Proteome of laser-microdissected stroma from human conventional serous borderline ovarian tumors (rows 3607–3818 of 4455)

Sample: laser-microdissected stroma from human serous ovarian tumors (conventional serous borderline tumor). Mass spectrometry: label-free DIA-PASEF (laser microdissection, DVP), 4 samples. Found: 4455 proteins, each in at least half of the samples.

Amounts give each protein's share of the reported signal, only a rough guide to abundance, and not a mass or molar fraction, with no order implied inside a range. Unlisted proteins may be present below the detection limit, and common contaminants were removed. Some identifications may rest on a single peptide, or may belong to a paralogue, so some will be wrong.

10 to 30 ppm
gene name	accession	protein
AAK1	Q2M2I8	AP2-associated protein kinase 1
ABCA13	Q86UQ4	ATP-binding cassette sub-family A member 13
ABCA8	O94911	ABC-type organic anion transporter ABCA8
ACADS	P16219	Short-chain specific acyl-CoA dehydrogenase, mitochondrial
ACSL1	P33121	Long-chain-fatty-acid--CoA ligase 1
ADD2	P35612	Beta-adducin
ADGRL2	O95490	Adhesion G protein-coupled receptor L2
AFG2A	Q8NB90	ATPase family gene 2 protein homolog A
AGFG2	O95081	Arf-GAP domain and FG repeat-containing protein 2
AKT1S1	Q96B36	Proline-rich AKT1 substrate 1
AKT2	P31751	RAC-beta serine/threonine-protein kinase
ALDH1A2	O94788	Retinal dehydrogenase 2
ALDH1L2	Q3SY69	Mitochondrial 10-formyltetrahydrofolate dehydrogenase
ALOX5	P09917	Polyunsaturated fatty acid 5-lipoxygenase
ANKRD44	Q8N8A2	Serine/threonine-protein phosphatase 6 regulatory ankyrin repeat subunit B
ANO6	Q4KMQ2	Anoctamin-6
AP1S1	P61966	AP-1 complex subunit sigma-1A
APBB2	Q92870	Amyloid beta precursor protein binding family B member 2
APP	P05067	Amyloid-beta precursor protein
ARFIP2	P53365	Arfaptin-2
ARHGEF40	Q8TER5	Rho guanine nucleotide exchange factor 40
ARMC9	Q7Z3E5	LisH domain-containing protein ARMC9
ASCC3	Q8N3C0	Activating signal cointegrator 1 complex subunit 3
ASH1L	Q9NR48	Histone-lysine N-methyltransferase ASH1L
ASNS	P08243	Asparagine synthetase [glutamine-hydrolyzing]
ATAD1	Q8NBU5	Outer mitochondrial transmembrane helix translocase
ATL2	Q8NHH9	Atlastin-2
BBS1	Q8NFJ9	BBSome complex member BBS1
BICD2	Q8TD16	Protein bicaudal D homolog 2
C11orf98	E9PRG8	Uncharacterized protein C11orf98
CAMK1D	Q8IU85	Calcium/calmodulin-dependent protein kinase type 1D
CAPN7	Q9Y6W3	Calpain-7
CD63	P08962	CD63 antigen
CFDP1	Q9UEE9	Craniofacial development protein 1
CHGB	P05060	Secretogranin-1
CHN1	P15882	N-chimaerin
CHPF	Q8IZ52	Chondroitin sulfate synthase 2
CHPF2	Q9P2E5	Chondroitin sulfate glucuronyltransferase
CISD1	Q9NZ45	CDGSH iron-sulfur domain-containing protein 1
CMPK2	Q5EBM0	UMP-CMP kinase 2, mitochondrial
COMP	P49747	Cartilage oligomeric matrix protein
COPZ2	Q9P299	Coatomer subunit zeta-2
CRYZL1	O95825	Quinone oxidoreductase-like protein 1
CTSA	P10619	Lysosomal protective protein
CYB5R2	Q6BCY4	NADH-cytochrome b5 reductase 2
CYP27A1	Q02318	Sterol 26-hydroxylase, mitochondrial
DDI2	Q5TDH0	Protein DDI1 homolog 2
DDX24	Q9GZR7	ATP-dependent RNA helicase DDX24
DDX56	Q9NY93	Probable ATP-dependent RNA helicase DDX56
DHX36	Q9H2U1	ATP-dependent DNA/RNA helicase DHX36
DIAPH1	O60610	Protein diaphanous homolog 1
DIS3L2	Q8IYB7	DIS3-like exonuclease 2
DNAJA3	Q96EY1	DnaJ homolog subfamily A member 3, mitochondrial
DNPH1	O43598	5-hydroxymethyl-dUMP N-hydrolase
DOCK5	Q9H7D0	Dedicator of cytokinesis protein 5
DPP4	P27487	Dipeptidyl peptidase 4
DST	Q03001	Dystonin
DTD1	Q8TEA8	D-aminoacyl-tRNA deacylase 1
EARS2	Q5JPH6	Nondiscriminating glutamyl-tRNA synthetase EARS2, mitochondrial
EIF2B2	P49770	Translation initiation factor eIF2B subunit beta
EML1	O00423	Echinoderm microtubule-associated protein-like 1
ENDOG	Q14249	Endonuclease G, mitochondrial
ERGIC2	Q96RQ1	Endoplasmic reticulum-Golgi intermediate compartment protein 2
ERLEC1	Q96DZ1	Endoplasmic reticulum lectin 1
FBN3	Q75N90	Fibrillin-3
FBXL8	Q96CD0	F-box/LRR-repeat protein 8
FCN3	O75636	Ficolin-3
FKBP5	Q13451	Peptidyl-prolyl cis-trans isomerase FKBP5
GAS6	Q14393	Growth arrest-specific protein 6
GEMIN5	Q8TEQ6	Gem-associated protein 5
GGCX	P38435	Vitamin K-dependent gamma-carboxylase
GHITM	Q9H3K2	Growth hormone-inducible transmembrane protein
GIGYF2	Q6Y7W6	GRB10-interacting GYF protein 2
GLTP	Q9NZD2	Glycolipid transfer protein
GLUL	P15104	Glutamine synthetase
GOLGA2	Q08379	Golgin subfamily A member 2
GOLIM4	O00461	Golgi integral membrane protein 4
GTF2E1	P29083	General transcription factor IIE subunit 1
GUCY1A1	Q02108	Guanylate cyclase soluble subunit alpha-1
H1-1	Q02539	Histone H1.1
HDDC2	Q7Z4H3	5'-deoxynucleotidase HDDC2
HECTD1	Q9ULT8	E3 ubiquitin-protein ligase HECTD1
HPRT1	P00492	Hypoxanthine-guanine phosphoribosyltransferase
HTT	P42858	Huntingtin
IBA57	Q5T440	Iron-sulfur cluster assembly factor IBA57, mitochondrial
IFIT2	P09913	Interferon-induced protein with tetratricopeptide repeats 2
IGF2BP2	Q9Y6M1	Insulin-like growth factor 2 mRNA-binding protein 2
IGKV1-16	P04430	Immunoglobulin kappa variable 1-16
IGKV2-29	A2NJV5	Immunoglobulin kappa variable 2-29
INPPL1	O15357	Phosphatidylinositol 3,4,5-trisphosphate 5-phosphatase 2
ITGA11	Q9UKX5	Integrin alpha-11
ITPK1	Q13572	Inositol-tetrakisphosphate 1-kinase
JPT1	Q9UK76	Jupiter microtubule associated homolog 1
KIRREL1	Q96J84	Kin of IRRE-like protein 1
KLHL22	Q53GT1	Kelch-like protein 22
LACTB	P83111	Serine beta-lactamase-like protein LACTB, mitochondrial
LCLAT1	Q6UWP7	Lysocardiolipin acyltransferase 1
LIMCH1	Q9UPQ0	LIM and calponin homology domains-containing protein 1
LPCAT3	Q6P1A2	Lysophospholipid acyltransferase 5
MAL2	Q969L2	Protein MAL2
MAN1B1	Q9UKM7	Endoplasmic reticulum mannosyl-oligosaccharide 1,2-alpha-mannosidase
MAP2K6	P52564	Dual specificity mitogen-activated protein kinase kinase 6
MCM3	P25205	DNA replication licensing factor MCM3
MCM5	P33992	DNA replication licensing factor MCM5
METTL3	Q86U44	N(6)-adenosine-methyltransferase catalytic subunit METTL3
MFN1	Q8IWA4	Mitofusin-1
MRPL21	Q7Z2W9	Large ribosomal subunit protein bL21m
MRPL24	Q96A35	Large ribosomal subunit protein uL24m
MSR1	P21757	Macrophage scavenger receptor types I and II
MTFR1L	Q9H019	Mitochondrial fission regulator 1-like
MTMR9	Q96QG7	Myotubularin-related protein 9
MTTP	P55157	Microsomal triglyceride transfer protein large subunit
MTX1	Q13505	Metaxin-1
MYEF2	Q9P2K5	Myelin expression factor 2
MYO10	Q9HD67	Unconventional myosin-X
NAA50	Q9GZZ1	N-alpha-acetyltransferase 50
NARS2	Q96I59	Asparaginyl-tRNA synthetase
NBAS	A2RRP1	NBAS subunit of NRZ tethering complex
NBN	O60934	Nibrin
NCBP2	P52298	Nuclear cap-binding protein subunit 2
NCK1	P16333	SH2/SH3 adapter protein NCK1
NDRG3	Q9UGV2	Protein NDRG3
NHLRC2	Q8NBF2	NHL repeat-containing protein 2
NIF3L1	Q9GZT8	NIF3-like protein 1
NRDC	O43847	Nardilysin
NUB1	Q9Y5A7	NEDD8 ultimate buster 1
NUDT4	Q9NZJ9	Diphosphoinositol polyphosphate phosphohydrolase 2
OPLAH	O14841	5-oxoprolinase
PAAF1	Q9BRP4	Proteasomal ATPase-associated factor 1
PACSIN3	Q9UKS6	Protein kinase C and casein kinase substrate in neurons protein 3
PARP9	Q8IXQ6	Protein mono-ADP-ribosyltransferase PARP9
PDCD11	Q14690	Protein RRP5 homolog
PDCD5	O14737	Programmed cell death protein 5
PDE4DIP	Q5VU43	Myomegalin
PEX5	P50542	Peroxisomal targeting signal 1 receptor
PFDN5	Q99471	Prefoldin subunit 5
PHF14	O94880	PHD finger protein 14
PIK3IP1	Q96FE7	Phosphoinositide-3-kinase-interacting protein 1
PKN1	Q16512	Serine/threonine-protein kinase N1
PLVAP	Q9BX97	Plasmalemma vesicle-associated protein
POLR2L	P62875	DNA-directed RNA polymerases I, II, and III subunit RPABC5
PPIE	Q9UNP9	Peptidyl-prolyl cis-trans isomerase E
PPP1R8	Q12972	Nuclear inhibitor of protein phosphatase 1
PPP3CB	P16298	Serine/threonine-protein phosphatase 2B catalytic subunit beta isoform
PROCR	Q9UNN8	Endothelial protein C receptor
PTPRS	Q13332	Receptor-type tyrosine-protein phosphatase S
RAB34	Q9BZG1	Ras-related protein Rab-34
RAB3GAP1	Q15042	Rab3 GTPase-activating protein catalytic subunit
RABEP1	Q15276	Rab GTPase-binding effector protein 1
RABEP2	Q9H5N1	Rab GTPase-binding effector protein 2
RAD21	O60216	Double-strand-break repair protein rad21 homolog
RAE1	P78406	mRNA export factor RAE1
RAI1	Q7Z5J4	Retinoic acid-induced protein 1
RALGAPA2	Q2PPJ7	Ral GTPase-activating protein subunit alpha-2
RBBP7	Q16576	Histone-binding protein RBBP7
RBM34	P42696	RNA-binding protein 34
RMDN1	Q96DB5	Regulator of microtubule dynamics protein 1
RUFY3	Q7L099	Protein RUFY3
S100A12	P80511	Protein S100-A12
SART1	O43290	U4/U6.U5 tri-snRNP-associated protein 1
SCAF8	Q9UPN6	SR-related and CTD-associated factor 8
SDF4	Q9BRK5	45 kDa calcium-binding protein
SEC11C	Q9BY50	Signal peptidase complex catalytic subunit SEC11C
SEC61G	P60059	Protein transport protein Sec61 subunit gamma
SEPTIN4	O43236	Septin-4
SEPTIN5	Q99719	Septin-5
SETMAR	Q53H47	Histone-lysine N-methyltransferase SETMAR
SGPL1	O95470	Sphingosine-1-phosphate lyase 1
SIAE	Q9HAT2	Sialate O-acetylesterase
SIRT2	Q8IXJ6	NAD-dependent protein deacetylase sirtuin-2
SLC25A25	Q6KCM7	Mitochondrial adenyl nucleotide antiporter SLC25A25
SLC2A1	P11166	Solute carrier family 2, facilitated glucose transporter member 1
SLC4A4	Q9Y6R1	Electrogenic sodium bicarbonate cotransporter 1
SMARCA1	P28370	SWI/SNF-related matrix-associated actin-dependent regulator of chromatin subfamily A member 1
SNAPIN	O95295	SNARE-associated protein Snapin
SNX8	Q9Y5X2	Sorting nexin-8
SORL1	Q92673	Sortilin-related receptor
SPARCL1	Q14515	SPARC-like protein 1
SPTA1	P02549	Spectrin alpha chain, erythrocytic 1
SQSTM1	Q13501	Sequestosome-1
SRGAP2	O75044	SLIT-ROBO Rho GTPase-activating protein 2
SRSF5	Q13243	Serine/arginine-rich splicing factor 5
SSC5D	A1L4H1	Soluble scavenger receptor cysteine-rich domain-containing protein SSC5D
STAG2	Q8N3U4	Cohesin subunit SA-2
STK4	Q13043	Serine/threonine-protein kinase 4
STX5	Q13190	Syntaxin-5
STX8	Q9UNK0	Syntaxin-8
TBC1D5	Q92609	TBC1 domain family member 5
TBC1D8B	Q0IIM8	TBC1 domain family member 8B
TBCE	A0A2R8YE82	Isoform of Q15813, Tubulin-specific chaperone E
TBCEL	Q5QJ74	Tubulin-specific chaperone cofactor E-like protein
TCF25	Q9BQ70	Ribosome quality control complex subunit TCF25
TMBIM1	Q969X1	Protein lifeguard 3
TMEM63A	O94886	Mechanosensitive cation channel TMEM63A
TMX2	Q9Y320	Thioredoxin-related transmembrane protein 2
TRIP12	Q14669	E3 ubiquitin-protein ligase TRIP12
TRMT10C	Q7L0Y3	tRNA methyltransferase 10 homolog C
TRRAP	Q9Y4A5	Transformation/transcription domain-associated protein
TTC28	Q96AY4	Tetratricopeptide repeat protein 28
TTC9C	Q8N5M4	Tetratricopeptide repeat protein 9C
TXNRD2	Q9NNW7	Thioredoxin reductase 2, mitochondrial
UBE3C	Q15386	Ubiquitin-protein ligase E3C
UBXN7	O94888	UBX domain-containing protein 7
UNC119B	A6NIH7	Protein unc-119 homolog B
USP1	O94782	Ubiquitin carboxyl-terminal hydrolase 1
USP19	O94966	Ubiquitin carboxyl-terminal hydrolase 19
VPS8	Q8N3P4	Vacuolar protein sorting-associated protein 8 homolog
WASHC2C	Q9Y4E1	WASH complex subunit 2C
WDR70	Q9NW82	WD repeat-containing protein 70
YME1L1	Q96TA2	ATP-dependent zinc metalloprotease YME1L1
ZNHIT2	Q9UHR6	Zinc finger HIT domain-containing protein 2
ZW10	O43264	Centromere/kinetochore protein zw10 homolog